# Thioredoxin-like protein 1 (TXNL1), Homo sapiens (entries 1 to 273 of 1094)

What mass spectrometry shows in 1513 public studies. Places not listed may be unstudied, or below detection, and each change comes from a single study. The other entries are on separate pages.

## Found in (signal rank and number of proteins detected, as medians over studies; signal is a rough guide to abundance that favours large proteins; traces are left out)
bone marrow reticulocytes  rank 110 of 1700 (1 study)
OPM-2 cells  rank 280 of 8100 (1 study)
reticulocytes  rank 120 of 1200 (1 study)
LP-1 cells  rank 310 of 8100 (1 study)
telencephalic organoids  rank 280 of 5900 (1 study)
EBC-1 cells  rank 260 of 5000 (2 studies, 180 to 350)
lymphoma cell lines  rank 370 of 9100 (1 study)
COR-L24 cells  rank 410 of 8500 (1 study)
HEL cells  rank 360 of 5500 (1 study)
medulloblastoma tumor  rank 460 of 8300 (1 study)
LX-2 cells  rank 430 of 7300 (2 studies, 310 to 550)
skull bone marrow  rank 330 of 4300 (1 study)
A549-hACE2 cells  rank 410 of 6700 (1 study)
A549-hACE2 cells (Homo sapiens with Severe acute respiratory syndrome coronavirus 2)  rank 430 of 6700 (1 study)
vertebra  rank 400 of 5700 (1 study)
PC-3 and PC-3M cells  rank 270 of 2600 (1 study)
BT-474 cells  rank 410 of 5800 (4 studies, 200 to 700)
lung microvascular endothelial cells  rank 370 of 4600 (1 study)
lung endothelial cells  rank 510 of 8500 (1 study)
colon cancer cells  rank 430 of 6100 (1 study)
hESC-derived organoids  rank 470 of 7200 (1 study)
stem cell-derived islets  rank 380 of 4700 (1 study)
choroid plexus organoids  rank 460 of 6300 (1 study)
cardiac endothelial cells  rank 530 of 8400 (1 study)
brain endothelial cells  rank 530 of 8500 (1 study)
medulloblastoma  rank 510 of 7700 (2 studies, 440 to 580)
germinal vesicle oocytes  rank 450 of 6000 (1 study)
kidney endothelial cells  rank 550 of 8500 (1 study)
VL-17A cells  rank 470 of 6100 (1 study)
pheochromocytoma cells  rank 360 of 3600 (1 study)
NCI-H929 cells  rank 550 of 8500 (1 study)
dental pulp stem cells  rank 400 of 4400 (1 study)
Kasumi-1 cells  rank 410 of 4500 (3 studies, 380 to 740)
EA.hy926 cells  rank 540 of 7900 (2 studies, 400 to 690)
liver endothelial cells  rank 560 of 8400 (1 study)
frontal lobe  rank 340 of 3000 (1 study)
CHLA-266 cells  rank 330 of 2700 (1 study)
trophectoderm-like cells  rank 590 of 8600 (1 study)
skin tumor  rank 510 of 6500 (1 study)
HEL92.1.7 cells  rank 490 of 5800 (1 study)
NCI-H660 cells  rank 620 of 9500 (1 study)
Ewing sarcoma cells  rank 550 of 7300 (1 study)
TT cells  rank 580 of 8100 (1 study)
GP2d cells  rank 510 of 6200 (1 study)
blood outgrowth endothelial cells  rank 600 of 8300 (1 study)
double-positive cells  rank 500 of 5800 (1 study)
neurons  rank 500 of 5800 (1 study)
SK-MEL-2 cells  rank 530 of 6600 (1 study)
MEG-01 cells  rank 560 of 7300 (2 studies, 470 to 660)
endothelial colony forming cells  rank 610 of 8300 (1 study)
ME-1 cells  rank 510 of 5800 (1 study)
mobilized peripheral blood CD34+ cells  rank 610 of 8300 (1 study)
pelvis  rank 500 of 5400 (1 study)
OVCAR-3 cells  rank 580 of 7300 (3 studies, 440 to 1400)
KG-1a cells  rank 530 of 6000 (1 study)
CD34+ hematopoietic stem/progenitor cells  rank 580 of 7000 (1 study)
pelvis bone marrow  rank 510 of 5500 (1 study)
UT-7 cells  rank 530 of 5900 (1 study)
dentate gyrus  rank 490 of 4900 (1 study)
aortic smooth muscle cells  rank 510 of 5300 (1 study)
mammary epithelial and breast cancer cell lines  rank 460 of 4300 (1 study)
MFM223 and MDA-MB-231 cells  rank 590 of 6900 (1 study)
leukemic stem/progenitor cells  rank 620 of 7800 (1 study)
A2780 cells  rank 560 of 6100 (4 studies, 420 to 1200)
induced neurons  rank 550 of 5900 (5 studies, 320 to 1500)
SCC13 cells  rank 470 of 4400 (1 study)
prostate cancer organoids  rank 600 of 7100 (1 study)
teratoma  rank 420 of 3400 (1 study)
HMy2.C1R cells  rank 640 of 7700 (1 study)
SET-2 cells  rank 560 of 5900 (1 study)
peripheral blood leukocytes  rank 470 of 4100 (1 study)
KMS-34 cells  rank 500 of 4700 (1 study)
brainstem  rank 470 of 4000 (1 study)
induced pluripotent stem cells  rank 620 of 7000 (20 studies, middle half 590 to 740)
ChiPS4 cells  rank 460 of 3900 (1 study)
skin organoid epidermis  rank 620 of 7100 (1 study)
SW48 cells  rank 430 of 3400 (1 study)
pluripotent stem cells  rank 560 of 5600 (1 study)
HL-60 cells  rank 510 of 4600 (6 studies, 250 to 1000)
GAMG cells  rank 630 of 7000 (2 studies, 540 to 720)
fibroblasts (Homo sapiens with human cytomegalovirus)  rank 610 of 6600 (1 study)
PC-3 cells  rank 580 of 5800 (10 studies, middle half 450 to 720)
MM.1S cells  rank 570 of 5600 (8 studies, middle half 390 to 840)
RPMI-8226 cells  rank 530 of 4900 (3 studies, 360 to 600)
bladder cancer cell lines  rank 530 of 4900 (1 study)
cultured breast cell line  rank 640 of 6900 (1 study)
JJN-3 cells  rank 710 of 8400 (1 study)
HAP1 cells  rank 650 of 7000 (12 studies, middle half 610 to 1200)
exocrine pancreas  rank 590 of 5800 (2 studies, 490 to 700)
U937 cells  rank 570 of 5400 (6 studies, 410 to 1400)
glioma stem cells  rank 660 of 7000 (3 studies, 610 to 1500)
HT-1080 cells  rank 560 of 5000 (5 studies, 400 to 740)
red blood cells  rank 220 of 760 (5 studies, 190 to 260)
placenta barrier model  rank 670 of 7000 (1 study)
NBL-S cells  rank 500 of 3900 (1 study)
LNCaP cells  rank 570 of 5000 (8 studies, middle half 480 to 930)
imBMEP-A cells  rank 480 of 3500 (1 study)
lentoid bodies  rank 760 of 8700 (1 study)
vertebra bone marrow  rank 610 of 5400 (1 study)
BJ-5ta cells  rank 660 of 6400 (1 study)
KARPAS-45 cells  rank 480 of 3400 (1 study)
microglia  rank 710 of 7200 (1 study)
HUVEC-CS cells  rank 640 of 5900 (1 study)
H1688 cells  rank 390 of 2200 (1 study)
NCI-H2030 cells  rank 630 of 5600 (2 studies, 540 to 720)
SKOV3-IP1 cells  rank 670 of 6300 (1 study)
JHOC-5 cells  rank 700 of 6900 (2 studies, 650 to 750)
A673 cells  rank 650 of 5900 (2 studies, 510 to 800)
DLD-1 cells  rank 530 of 3800 (9 studies, middle half 400 to 560)
H9 embryonic stem cells  rank 580 of 4600 (1 study)
MV4-11 cells  rank 680 of 6300 (6 studies, 380 to 880)
EGI-1 cells  rank 650 of 5800 (1 study)
gingival crevicular fluid (Homo sapiens with microbial community)  rank 430 of 2500 (1 study)
platelets  rank 480 of 3100 (7 studies, 290 to 1700)
SNU-C5 cells (Homo sapiens with Escherichia coli)  rank 830 of 9100 (1 study)
HCCLM3 cells  rank 660 of 5800 (1 study)
SGBS preadipocytes  rank 440 of 2600 (1 study)
RKO cells  rank 630 of 5200 (9 studies, middle half 560 to 820)
SK-N-BE(2)-C cells  rank 600 of 4700 (1 study)
WM239A cells  rank 740 of 7200 (1 study)
2-cell embryo  rank 680 of 6100 (1 study)
iPSC-derived podocytes  rank 510 of 3400 (1 study)
prostate cancer cells  rank 740 of 7100 (3 studies, 590 to 2400)
HUVEC  rank 690 of 6000 (7 studies, 460 to 980)
OCI-AML3 cells  rank 580 of 4300 (3 studies, 410 to 1000)
brain organoids (Homo sapiens with Oropouche virus)  rank 640 of 5200 (1 study)
K562 cells  rank 690 of 5900 (23 studies, middle half 540 to 940)
HBEC3-KT cells  rank 610 of 4600 (1 study)
cultured cancer cells  rank 820 of 8300 (1 study)
THP-1 cells (Homo sapiens with Mycobacterium marinum)  rank 500 of 3100 (1 study)
motor cortex  rank 500 of 3000 (1 study)
Mono-Mac-6 cells  rank 700 of 6000 (1 study)
naive pluripotent stem cells  rank 590 of 4300 (1 study)
LOUCY cells  rank 540 of 3600 (1 study)
HFFF-TERT fibroblasts  rank 750 of 6900 (2 studies, 690 to 820)
LUHMES cells  rank 620 of 4700 (2 studies, 520 to 730)
stratum corneum  rank 540 of 3500 (1 study)
PANC-1 and stellate cell co-culture  rank 430 of 2200 (1 study)
SNU-C5 cells  rank 810 of 8000 (1 study)
Huh1 cells  rank 700 of 5900 (2 studies, 460 to 930)
meibomian gland carcinoma cells  rank 560 of 3800 (1 study)
H1299 cells  rank 780 of 7300 (3 studies, 440 to 1100)
HFFF-TERT fibroblasts (Homo sapiens with human cytomegalovirus)  rank 700 of 5800 (1 study)
testis  rank 570 of 3900 (2 studies, 340 to 800)
THP-1 macrophages (Homo sapiens with Vaccinia virus)  rank 780 of 7200 (1 study)
A375R cells  rank 690 of 5600 (1 study)
MDA-MB-415 cells  rank 580 of 4000 (1 study)
HFFF-TERT fibroblasts (Homo sapiens with Vaccinia virus)  rank 770 of 6900 (2 studies, 700 to 840)
SH-SY5Y cells  rank 790 of 7300 (14 studies, middle half 580 to 1400)
neural stem cells  rank 850 of 8400 (2 studies, 740 to 960)
Huh7 cells (Homo sapiens with Zika virus)  rank 390 of 1800 (1 study)
blastocyst  rank 710 of 5800 (1 study)
VCaP cells  rank 740 of 6300 (2 studies, 580 to 890)
22Rv1 cells  rank 670 of 5100 (8 studies, middle half 560 to 720)
OCI-Ly1 cells  rank 830 of 7900 (1 study)
skull  rank 610 of 4200 (2 studies, 500 to 710)
MM6 cells  rank 720 of 5900 (1 study)
Huh7 cells (Homo sapiens with Poliovirus)  rank 400 of 1800 (1 study)
AML cells  rank 730 of 6000 (3 studies, 480 to 850)
NCI-H1650 cells  rank 540 of 3300 (1 study)
neural progenitor cells  rank 720 of 5700 (5 studies, 340 to 1100)
HCT116 cells  rank 670 of 5100 (34 studies, middle half 550 to 930)
C1R cells  rank 450 of 2200 (1 study)
HCT-15 cells  rank 730 of 5900 (2 studies, 630 to 830)
A549-ACE2 cells (Homo sapiens with Severe acute respiratory syndrome-related coronavirus)  rank 720 of 5700 (1 study)
H226 cells  rank 540 of 3100 (1 study)
CCRF-CEM cells  rank 580 of 3600 (1 study)
HT-29 cells  rank 810 of 7100 (6 studies, 430 to 2000)
AC16 cells  rank 770 of 6500 (2 studies, 670 to 880)
HPB-ALL cells  rank 550 of 3200 (1 study)
ERα-CALUX cells  rank 660 of 4700 (1 study)
NT2 cells  rank 760 of 6100 (2 studies, 590 to 930)
HMEC-1 cells  rank 560 of 3300 (1 study)
Calu-3 cells (Homo sapiens with Severe acute respiratory syndrome coronavirus 2)  rank 840 of 7400 (4 studies, 460 to 1100)
cerebral cortex  rank 720 of 5500 (5 studies, 410 to 1100)
SK-OV-3 cells  rank 620 of 3900 (5 studies, 440 to 760)
kidney organoids  rank 610 of 3800 (2 studies, 440 to 780)
BLM cells  rank 870 of 7700 (1 study)
LN-229 cells  rank 440 of 2000 (2 studies, 420 to 460)
iPSC-derived neurons  rank 810 of 6800 (6 studies, 460 to 1400)
DU145 cells  rank 780 of 6200 (2 studies, 620 to 950)
MUTZ-3 cells  rank 640 of 4200 (1 study)
liver metastasis  rank 840 of 7000 (1 study)
lymph node  rank 450 of 2000 (1 study)
ocular surface  rank 400 of 1600 (1 study)
limbal epithelial stem cells  rank 640 of 4100 (1 study)
luminal progenitor cells  rank 770 of 5800 (1 study)
Ramos cells  rank 680 of 4500 (5 studies, 530 to 890)
hippocampal graft (Homo sapiens with Mus musculus)  rank 890 of 7600 (1 study)
Caki-2 cells  rank 460 of 2100 (2 studies, 430 to 500)
WM-266-4 cells  rank 500 of 2500 (1 study)
gingival crevicular fluid  rank 300 of 880 (1 study)
HFFF2 cells (Homo sapiens with Human betaherpesvirus 5)  rank 840 of 6800 (1 study)
ACHN cells  rank 600 of 3400 (1 study)
interventricular septum  rank 750 of 5400 (1 study)
articular chondrocytes  rank 870 of 7200 (1 study)
H1792 cells  rank 550 of 2900 (1 study)
Calu-3 cells  rank 890 of 7400 (2 studies, 460 to 1300)
premotor cortex  rank 630 of 3700 (1 study)
colon goblet cells  rank 850 of 6800 (1 study)
aortic endothelial cells  rank 820 of 6100 (2 studies, 500 to 1100)
jejunal mucosa  rank 840 of 6400 (1 study)
organotypic epidermis  rank 850 of 6700 (1 study)
Ewing sarcoma xenograft tumors (Homo sapiens with Mus musculus)  rank 780 of 5600 (1 study)
KBM-7 cells  rank 910 of 7500 (1 study)
SK-MEL-239 cells  rank 720 of 4700 (1 study)
tear fluid and conjunctival cells  rank 350 of 1100 (1 study)
cortical organoids  rank 730 of 4800 (5 studies, 580 to 1600)
MIA PaCa-2 cells  rank 750 of 5100 (13 studies, middle half 650 to 860)
SW1463 cells  rank 970 of 8600 (1 study)
T-REx-293 cells  rank 880 of 7100 (2 studies, 720 to 1000)
hematopoietic stem cells  rank 620 of 3500 (1 study)
A549 cells (Homo sapiens with Influenza A virus)  rank 890 of 7100 (4 studies, 560 to 2400)
NIH:OVCAR-3 cells  rank 740 of 4900 (1 study)
SUP-T1 cells  rank 550 of 2700 (2 studies, 540 to 560)
substantia nigra  rank 600 of 3200 (4 studies, 380 to 700)
KG-1 cells  rank 820 of 6000 (1 study)
iPSC-derived cardiomyocyte differentiation culture  rank 700 of 4400 (1 study)
U2OS cells  rank 760 of 5200 (18 studies, middle half 670 to 1000)
NLF cells  rank 640 of 3600 (1 study)
HepAD38 cells  rank 710 of 4400 (1 study)
P12-ICHIKAWA cells  rank 620 of 3300 (1 study)
thrombus  rank 450 of 1800 (2 studies, 380 to 520)
SIG-M5 cells  rank 820 of 5800 (1 study)
pancreatic cancer cell lines  rank 640 of 3500 (1 study)
H4 cells  rank 770 of 5100 (1 study)
cerebral organoids  rank 800 of 5400 (9 studies, middle half 710 to 910)
right ventricle myocardium  rank 560 of 2600 (1 study)
cortical plate  rank 550 of 2600 (1 study)
HSB-2 cells  rank 630 of 3300 (1 study)
diffuse intrinsic pontine glioma cells  rank 560 of 2600 (1 study)
ventricular zone  rank 560 of 2600 (1 study)
NT2-D1 cells  rank 760 of 4800 (1 study)
JeKo-1 cells  rank 810 of 5500 (1 study)
CD34+ bone marrow cells  rank 700 of 4100 (1 study)
A375 cells  rank 820 of 5600 (14 studies, middle half 670 to 1100)
UM-UC-3 cells  rank 710 of 4100 (2 studies, 680 to 740)
colon submucosa/wall  rank 610 of 3000 (1 study)
SUM159PT cells  rank 830 of 5600 (6 studies, 510 to 3700)
iPSC-derived midbrain progenitor cells  rank 900 of 6700 (1 study)
glioblastoma  rank 650 of 3400 (8 studies, middle half 600 to 1400)
WPMY-1 cells  rank 620 of 3100 (1 study)
transplanted colon organoids  rank 760 of 4700 (1 study)
PEER cells  rank 650 of 3400 (1 study)
A549 cells  rank 870 of 6200 (31 studies, middle half 750 to 1100)
SCC61 cells  rank 640 of 3300 (1 study)
subcutaneous adipose tissue  rank 620 of 3100 (4 studies, 410 to 1100)
SaOS-2 cells  rank 930 of 7000 (1 study)
anterior lens capsule  rank 830 of 5500 (1 study)
vertebral bone marrow  rank 310 of 760 (1 study)
hTERT RPE-1 cells  rank 950 of 7100 (3 studies, 630 to 1100)
dorsolateral prefrontal cortex  rank 600 of 2800 (1 study)
hepatic progenitor cells  rank 660 of 3400 (1 study)
retinal pigment epithelium  rank 950 of 7100 (1 study)
OCI-AML2 cells  rank 820 of 5200 (2 studies, 620 to 1000)
NCI-H292 cells  rank 510 of 2000 (1 study)
thyroid gland  rank 710 of 4000 (3 studies, 400 to 910)
2102Ep cells  rank 640 of 3200 (1 study)
skin mast cells  rank 610 of 2900 (1 study)
renal proximal tubular epithelial cells (Homo sapiens with BK polyomavirus)  rank 980 of 7500 (1 study)
brain microvascular endothelial cells  rank 800 of 4900 (5 studies, 680 to 940)
bronchoalveolar lavage fluid  rank 500 of 1900 (4 studies, 410 to 900)
prostate tumor xenograft  rank 440 of 1500 (1 study)
ovarian tumor  rank 980 of 7300 (3 studies, 730 to 1200)
PLB-985 cells  rank 880 of 5900 (1 study)
iPSC-derived neural cells  rank 1000 of 8300 (1 study)
renal proximal tubular epithelial cells  rank 1000 of 7500 (1 study)
BT40 cells  rank 790 of 4600 (1 study)
aortic valve  rank 710 of 3800 (1 study)
jejunal enteroids  rank 950 of 6700 (1 study)
MOLM-13 cells  rank 800 of 4800 (4 studies, 650 to 940)
BT12 cells  rank 560 of 2400 (1 study)
RPTEC/TERT1 cells  rank 670 of 3300 (2 studies, 560 to 770)